== ATPsynO (ATP synthase subunit O, mitochondrial) in Drosophila melanogaster ==

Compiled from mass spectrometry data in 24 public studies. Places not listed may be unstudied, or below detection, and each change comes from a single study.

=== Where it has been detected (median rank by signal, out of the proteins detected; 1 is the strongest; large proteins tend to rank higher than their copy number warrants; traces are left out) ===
- flight muscle  rank 21 of 2200 (1 study)
- head  rank 74 of 4600 (4 studies, 54 to 120)
- whole body  rank 58 of 2500 (4 studies, 33 to 120)
- prepupa  rank 130 of 6900 (1 study)
- female reproductive tract  rank 88 of 1700 (1 study)
- larva  rank 190 of 5100 (2 studies, 150 to 230)
- testis  rank 250 of 5700 (1 study)
- midgut  rank 130 of 1400 (3 studies, 100 to 480)
- male accessory gland  rank 170 of 1500 (1 study)
- embryo  rank 180 of 1600 (1 study)
- trachea  rank 230 of 700 (1 study)
- S2R+ cells  rank 990 of 4200 (1 study)

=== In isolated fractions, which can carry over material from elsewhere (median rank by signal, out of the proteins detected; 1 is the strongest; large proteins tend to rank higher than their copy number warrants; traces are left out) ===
- Kc167 cells, nucleus  rank 38 of 3600 (1 study)
- brain, mitochondria  rank 31 of 2000 (1 study)
- L2-4 cells, membranes  rank 240 of 3900 (1 study)
- L2-4 cells, final pellet  rank 230 of 3300 (1 study)
- S2 cells, lipid droplets  rank 310 of 4100 (1 study)
- L2-4 cells, soluble nuclear extract  rank 730 of 3800 (1 study)
- L2-4 cells, cytoplasm  rank 860 of 3300 (1 study)
- embryo, nucleus  rank 1000 of 3600 (1 study)

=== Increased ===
- dissected guts of adult male Drosophila melanogaster; P. entomophila infection (6 h) vs uninfected: 1.6x (n=5)
- dissected guts of adult male Drosophila melanogaster; P. entomophila infection (16 h) vs uninfected: 1.6x (n=5)
- dissected guts of adult female Drosophila melanogaster; P. entomophila infection (16 h) vs uninfected: 1.5x (n=5)

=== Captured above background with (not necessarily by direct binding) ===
- nucleic acid affinity pull-downs from lysates of whole Drosophila melanogaster flies; 5' triphosphate dsRNA vs 5' hydroxyl dsRNA: 5.8x (n=3)